Title: Proteins captured by a retinal-like aldehyde dehydrogenase probe in human A549 lung cancer cells

Living A549 lung adenocarcinoma cells were given STA-181, a clickable activity-based probe built to mimic retinal so that it labels aldehyde dehydrogenases (ALDHs) covalently, or DMSO alone. Labeled proteins were then tagged with biotin by click chemistry, pulled down on avidin beads and measured by label-free mass spectrometry. Proteins enriched over the no-probe control are candidate probe targets.

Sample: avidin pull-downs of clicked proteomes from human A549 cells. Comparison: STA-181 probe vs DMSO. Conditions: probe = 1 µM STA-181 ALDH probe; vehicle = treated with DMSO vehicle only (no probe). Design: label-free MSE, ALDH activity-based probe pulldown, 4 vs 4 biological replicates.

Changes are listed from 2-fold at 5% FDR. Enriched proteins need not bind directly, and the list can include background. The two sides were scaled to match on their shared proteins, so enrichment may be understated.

Of 209 proteins compared, 28 were enriched.

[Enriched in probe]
- CYB5B – Cytochrome b5 type B [O43169] [17x, 4/4 agree, q=1e-05]
- ALDH3A2 – Aldehyde dehydrogenase family 3 member A2 [P51648] [14x, 4/4 agree, q=1e-06]
- VDAC3 – Non-selective voltage-gated ion channel VDAC3 [Q9Y277] [9.9x, 4/4 agree, q=1e-06]
- NCEH1 – Neutral cholesterol ester hydrolase 1 [Q6PIU2] [8.9x, 4/4 agree, q=1e-05]
- VDAC2 – Non-selective voltage-gated ion channel VDAC2 [P45880] [7.2x, 4/4 agree, q=6e-05]
- ALDH2 – Aldehyde dehydrogenase, mitochondrial [P05091] [5.6x, 4/4 agree, q=5e-06]
- ATP2A2 – Sarcoplasmic/endoplasmic reticulum calcium ATPase 2 [P16615] [5.4x, 4/4 agree, q=1e-06]
- CKAP4 – Cytoskeleton-associated protein 4 [Q07065] [4.6x, 4/4 agree, q=4e-05]
- CPT1A – Carnitine O-palmitoyltransferase 1, liver isoform [P50416] [4.6x, 4/4 agree, q=0.0003]
- PRAF2 – PRA1 family protein 2 [O60831] [4.2x, 4/4 agree, q=0.0003]
- MTCH2 – Mitochondrial carrier homolog 2 [Q9Y6C9] [4x, 4/4 agree, q=0.0002]
- VDAC1 – Non-selective voltage-gated ion channel VDAC1 [P21796] [3.3x, 4/4 agree, q=0.02]
- SLC7A5 – Large neutral amino acids transporter small subunit 1 [Q01650] [2.8x, 4/4 agree, q=3e-05]
- MGST3 – Glutathione S-transferase 3, mitochondrial [O14880] [2.4x, 4/4 agree, q=0.003]
- SLC3A2 – Amino acid transporter heavy chain SLC3A2 [P08195] [2.3x, 4/4 agree, q=0.001]
- TMX1 – Thioredoxin-related transmembrane protein 1 [Q9H3N1] [2.3x, 4/4 agree, q=0.03]
- P4HB – Protein disulfide-isomerase [P07237] [2.3x, 4/4 agree, q=0.03]
- PARPBP – PCNA-interacting partner [Q9NWS1] [2.3x, 4/4 agree, q=0.0001]
- ALDH1A1 – Aldehyde dehydrogenase 1A1 [P00352] [2.3x, 4/4 agree, q=0.0006]
- STT3A – Dolichyl-diphosphooligosaccharide--protein glycosyltransferase subunit STT3A [P46977] [2.2x, 4/4 agree, q=0.005]
- RPN2 – Dolichyl-diphosphooligosaccharide--protein glycosyltransferase subunit 2 [P04844] [2.2x, 4/4 agree, q=0.005]
- TRAM1 – Translocating chain-associated membrane protein 1 [Q15629] [2.2x, 4/4 agree, q=0.003]
- SLC25A5 – ADP/ATP translocase 2 [P05141] [2.2x, 4/4 agree, q=0.0006]

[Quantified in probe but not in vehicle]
- REEP5 – Receptor expression-enhancing protein 5 [Q00765] [4/4 replicates]
- ESYT2 – Extended synaptotagmin-2 [A0FGR8] [4/4 replicates]
- HINT3 – Adenosine 5'-monophosphoramidase HINT3 [Q9NQE9] [4/4 replicates]
- TMEM245 – Transmembrane protein 245 [Q9H330] [4/4 replicates]
- GPX8 – Probable glutathione peroxidase 8 [Q8TED1] [4/4 replicates]

Three ALDHs are enriched (ALDH3A2, ALDH2 and ALDH1A1). The other enriched proteins are mostly membrane proteins of the endoplasmic reticulum and mitochondria, such as VDAC1-3, CKAP4, ATP2A2 and the oligosaccharyltransferase subunits STT3A and RPN2. These are likely labeled by the reactive, lipophilic probe rather than being retinal-processing enzymes.